# Sus scrofa XP_003125231.4, leucine-rich PPR motif-containing protein, mitochondrial

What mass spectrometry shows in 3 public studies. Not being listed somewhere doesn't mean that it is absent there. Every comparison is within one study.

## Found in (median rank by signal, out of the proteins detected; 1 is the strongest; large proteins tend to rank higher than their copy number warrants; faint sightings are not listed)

- skeletal muscle (thigh) | rank 250 of 1700 (1 study)
- skeletal muscle (upper arm) | rank 260 of 1600 (1 study)
- heart | rank 280 of 1300 (2 studies)
- skeletal muscle | rank 430 of 1800 (2 studies, 290 to 560)
- muscle satellite cells | rank 740 of 2700 (1 study)

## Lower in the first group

- skeletal muscle of domestic pigs | DMD exon 52 deletion vs wild type, younger than 1 week | 1.7× (n=4)